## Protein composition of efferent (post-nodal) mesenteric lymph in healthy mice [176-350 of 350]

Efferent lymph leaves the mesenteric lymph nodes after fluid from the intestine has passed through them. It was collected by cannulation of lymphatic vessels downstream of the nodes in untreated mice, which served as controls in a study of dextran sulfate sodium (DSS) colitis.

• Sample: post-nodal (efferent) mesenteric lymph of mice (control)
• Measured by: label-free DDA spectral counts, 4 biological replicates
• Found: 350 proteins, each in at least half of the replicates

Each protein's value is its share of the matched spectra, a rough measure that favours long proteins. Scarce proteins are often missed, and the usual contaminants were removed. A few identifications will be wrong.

symbol	protein id	protein	amount (ppm)
Tgfbi	P82198	Transforming growth factor-beta-induced protein ig-h3	270
Fbln1	Q08879	Fibulin-1	270
C2	P21180	Complement C2	270
Igkv6-20	A0A140T8P2	Immunoglobulin kappa variable 6-20	270
Igkv5-48	P01642	Immunoglobulin kappa variable 5-48	270
Cela1	Q91X79	Chymotrypsin-like elastase family member 1	270
Pfn1	P62962	Profilin-1	270
Gpi	P06745	Glucose-6-phosphate isomerase	270
Apoc2	Q05020	Apolipoprotein C-II	260
Pgam2	O70250	Phosphoglycerate mutase 2	240
Ighv1-78	A0A075B674	Immunoglobulin heavy variable 1-78	240
Ltf	P08071	Lactotransferrin	240
Ighv1-47	A0A075B5V8	Immunoglobulin heavy variable 1-47	240
Serpina7	P61939	Thyroxine-binding globulin	240
Cfhr1	Q61406	Complement factor H-related 1	240
C1qb	P14106	Complement C1q subcomponent subunit B	240
Igh	Q6PJA7	Igh protein	240
A0A0M3KL49	A0A0M3KL49	Fab4201 heavy chain	240
Ighv5-16	A0A075B5R0	Immunoglobulin heavy variable 5-16	240
Mst1	Q3UZ05	Uncharacterized protein	240
Pi16	Q9ET66	Peptidase inhibitor 16	240
Sparcl1	P70663	SPARC-like protein 1	240
Gm20390	E9PZF0	Nucleoside diphosphate kinase	240
Mup20	Q5FW60	Major urinary protein 20	240
Igkv4-58	A0A0G2JGI6	Immunoglobulin kappa variable 4-58	220
Igkv4-68	A0A0B4J1I7	Immunoglobulin kappa variable 4-68	220
Itih4	A6X935	Inter alpha-trypsin inhibitor, heavy chain 4	220
Lcp1	Q61233	Plastin-2	210
Q7TS98	Q7TS98	Anti-colorectal carcinoma light chain	210
Ighv1-12	A0A075B5U0	Immunoglobulin heavy variable V1-12	210
Scgb1a1	Q06318	Uteroglobin	210
Ighv1-22	A0A075B5U7	Immunoglobulin heavy variable 1-22	210
Igkv16-104	A0A0B4J1I1	Immunoglobulin kappa variable 16-104	210
Myh8	B2RWW8	Myosin, heavy polypeptide 8, skeletal muscle, perinatal	210
Hbbt1	A8DUQ5	Beta-globin	210
Macf1	A0A571BF93	Microtubule-actin cross-linking factor 1	210
Igkv6-14	A0A140T8P1	Immunoglobulin kappa variable 6-14	210
Bche	Q499C7	Carboxylic ester hydrolase	210
Cdh1	P09803	Cadherin-1	210
Igkv2-137	A0A0B4J1H6	Immunoglobulin kappa chain variable 2-137	210
Apon	G3X9D6	Apolipoprotein N	210
Ywhaz	P63101	14-3-3 protein zeta/delta	210
A2m	Q6GQT1	Alpha-2-macroglobulin-P	190
K7TR29	K7TR29	IgA heavy chain variable region	190
Prdx1	P35700	Peroxiredoxin-1	190
Igkv8-24	A0A140T8P5	Immunoglobulin kappa chain variable 8-24	190
Igk	Q58EU8	Igk protein	190
Q9CPX4	Q9CPX4	Ferritin	190
Ppia	P17742	Peptidyl-prolyl cis-trans isomerase A	180
Ighv1-39	A0A075B5V5	Immunoglobulin heavy variable 1-39	160
Ighv1-56	A0A075B5W7	Immunoglobulin heavy variable 1-56	160
Ighv9-4	Q925S1	MRP5	160
Cfhr4	E9Q8B5	Complement factor H-related 4	160
Pltp	P55065	Phospholipid transfer protein	160
Clec3b	P43025	Tetranectin	160
Cpq	Q9WVJ3	Carboxypeptidase Q	160
Gstm1	P10649	Glutathione S-transferase Mu 1	160
Ighv1-19	A0A0A6YWX0	Immunoglobulin heavy variable V1-19	160
Igkv8-27	A0A075B5N4	Immunoglobulin kappa chain variable 8-27	160
Txn	P10639	Thioredoxin	160
Canx	P35564	Calnexin	130
Igfbp3	P47878	Insulin-like growth factor-binding protein 3	130
Masp1	P98064	Mannan-binding lectin serine protease 1	130
Chga	P26339	Chromogranin-A	130
VH7183-DSP2-JH3-CH1	Q65ZL8	VH7183-DSP2-JH3-CH1 protein	130
Habp2	Q8K0D2	Factor VII-activating protease	130
Akr1b1	P45376	Aldo-keto reductase family 1 member B1	130
Pebp1	P70296	Phosphatidylethanolamine-binding protein 1	130
Man1a1	P45700	Mannosyl-oligosaccharide 1,2-alpha-mannosidase IA	130
Sod3	O09164	Extracellular superoxide dismutase [Cu-Zn]	130
Igkv1-110	A0A0B4J1I0	Immunoglobulin kappa variable 1-110	130
Ighv4-1	A0A075B5R5	Immunoglobulin heavy variable 4-1	130
Igkv4-53	A0A075B677	Immunoglobulin kappa variable 4-53	130
Ighv8-12	A0A0G2JDE1	Immunoglobulin heavy variable V8-12	130
Eef1a1	P10126	Elongation factor 1-alpha 1	130
Myh2	G3UW82	Myosin-2	110
A0A2S0DFH6	A0A2S0DFH6	Anti-HIV fusion peptide monocolonal anitbody light chain vFP1.01	110
Pygm	Q9WUB3	Glycogen phosphorylase, muscle form	110
Hspa5	P20029	Endoplasmic reticulum chaperone BiP	110
Igkv8-19	A0A140T8M4	Immunoglobulin kappa variable 8-19	110
Ifnar2	Q9D1R7	Ifnar2 protein	110
Igkv12-44	A0A140T8M2	Immunoglobulin kappa variable 12-44	110
Pros1	Q08761	Vitamin K-dependent protein S	110
Tmpo	Q61029	Lamina-associated polypeptide 2, isoforms beta/delta/epsilon/gamma	110
Dsg2	O55111	Desmoglein-2	110
Msn	P26041	Moesin	110
P01679	P01679	Ig kappa chain V-VI region J539	110
1300017J02Rik	Q8VC96	Transferrin-like domain-containing protein	110
Vcam1	P29533	Vascular cell adhesion protein 1	110
Amy1	P00687	Alpha-amylase 1	110
Sumo2	P61957	Small ubiquitin-related modifier 2	110
Crip1	P63254	Cysteine-rich protein 1	110
Ighv6-6	A0A075B5T3	Immunoglobulin heavy variable 6-6	110
Ak1	Q9R0Y5	Adenylate kinase isoenzyme 1	110
U5LP42	U5LP42	Anti-H5N1 hemagglutinin monoclonal anitbody H5M9 heavy chain	110
Cast	P51125	Calpastatin	110
Myh7	B2RXX9	Myosin, heavy polypeptide 7, cardiac muscle, beta	100
C1ra	Q566I6	Complement subcomponent C1r	100
Thbs4	Q9Z1T2	Thrombospondin-4	100
Surf6	P70279	Surfeit locus protein 6	100
Park7	Q99LX0	Parkinson disease protein 7 homolog	81
Serpina1c	A0A0R4J0X5	Alpha-1-antitrypsin 1-3	81
Akp3	F8VQM0	Alkaline phosphatase	81
Col1a1	P11087	Collagen alpha-1(I) chain	80
Myh6	B2RQQ1	Myosin, heavy polypeptide 6, cardiac muscle, alpha	80
Ighv2-5	A0A075B5Q3	Immunoglobulin heavy variable 2-5	80
Igfbp2	P47877	Insulin-like growth factor-binding protein 2	80
Ighv14-3	A0A075B5R9	Immunoglobulin heavy variable V14-3	80
Ctrl	Q9D7P8	Peptidase S1 domain-containing protein	79
Lyve1	Q8BHC0	Lymphatic vessel endothelial hyaluronic acid receptor 1	79
Cfl1	P18760	Cofilin-1	79
C1qa	P98086	Complement C1q subcomponent subunit A	79
Ighv1-20	A0A0A6YX66	Immunoglobulin heavy variable V1-20	79
Apod	P51910	Apolipoprotein D	79
Trpm6	A0A494B9V5	Transient receptor potential cation channel subfamily M member 6	79
Arhgdib	Q61599	Rho GDP-dissociation inhibitor 2	79
Igf1	E9PU89	Insulin-like growth factor I	79
Prg4	Q9JM99	Proteoglycan 4	79
Ighv1-54	A0A075B5W5	Immunoglobulin heavy variable V1-54	79
X5J5S0	X5J5S0	IgA heavy chain VDJ region	54
A2NUE7	A2NUE7	V(Kappa) gene product	54
Ace	P09470	Angiotensin-converting enzyme	54
Ywhag	P61982	14-3-3 protein gamma	54
Proz	Q9CQW3	Vitamin K-dependent protein Z	54
Procr	Q64695	Endothelial protein C receptor	54
Dnase1	P49183	Deoxyribonuclease-1	54
Ces1a	E9PYP1	Carboxylic ester hydrolase	54
Prap1	Q80XD8	Proline-rich acidic protein 1	54
Actc1	P68033	Actin, alpha cardiac muscle 1	54
Ighv1-62	X5J4V1	IgA heavy chain VDJ region	54
Igkv12-38	A0A0G2JEI7	Immunoglobulin kappa chain variable 12-38	53
Ca2	P00920	Carbonic anhydrase 2	53
Mb	P04247	Myoglobin	53
A0A0M4KM70	A0A0M4KM70	Monoclonal 11D8 anti-human butyrylcholinesterase (BChE) heavy chain	53
Hsp90aa1	P07901	Heat shock protein HSP 90-alpha	53
Arhgdia	Q99PT1	Rho GDP-dissociation inhibitor 1	53
A2NW55	A2NW55	E8 variable heavy chain	53
Ywhae	P62259	14-3-3 protein epsilon	53
Prdx2	Q61171	Peroxiredoxin-2	53
F9	P16294	Coagulation factor IX	53
Anxa2	P07356	Annexin A2	53
Spint1	Q9R097	Kunitz-type protease inhibitor 1	53
LC	A0A0F7R5U8	MAb 110 light chain	53
Ighv1-42	A0A075B5V6	Immunoglobulin heavy variable V1-42	53
Tagln	P37804	Transgelin	53
Fam3d	P97805	Protein FAM3D	53
Hmgb1	P63158	High mobility group protein B1	53
Apoc4	Q61268	Apolipoprotein C-IV	53
Npr2	Q6VVW5	Atrial natriuretic peptide receptor 2	53
Prdx5	P99029	Peroxiredoxin-5, mitochondrial	53
Actn1	Q7TPR4	Alpha-actinin-1	53
Btd	Q8CIF4	Biotinidase	53
Ighv13-2	A0A087WPN7	Immunoglobulin heavy variable 13-2	53
Tagln2	Q9WVA4	Transgelin-2	53
U5JE48	U5JE48	Immmunoglobulin light chain variable region	52
Hint1	P70349	Adenosine 5'-monophosphoramidase HINT1	52
Eno1	P17182	Alpha-enolase	52
Dcn	P28654	Decorin	52
Hspg2	B1B0C7	Basement membrane-specific heparan sulfate proteoglycan core protein	52
Tpm3	Q58E70	Tpm3 protein	27
Myh11	O08638	Myosin-11	27
Hsp90ab1	P11499	Heat shock protein HSP 90-beta	27
Alad	P10518	Delta-aminolevulinic acid dehydratase	27
Nherf1	P70441	Na(+)/H(+) exchange regulatory cofactor NHE-RF1	27
Igkv4-63	A0A075B5M1	Immunoglobulin kappa variable 4-63	27
Fcn1	O70165	Ficolin-1	27
Postn	Q62009	Periostin	27
Golm1	Q91XA2	Golgi membrane protein 1	26
A0A0M3SU23	A0A0M3SU23	B2 18-5 monoclonal anti-human butyrylcholinesterase (BChE) heavy chain variable region	26
Serpinb1a	Q9D154	Leukocyte elastase inhibitor A	26
Plec	Q6S385	Plectin 10	26
Ces2a	Q8QZR3	Pyrethroid hydrolase Ces2a	26
Ahnak	E9Q616	AHNAK nucleoprotein (desmoyokin)	26
Spp2	Q8K1I3	Secreted phosphoprotein 24	26
Tkt	P40142	Transketolase	26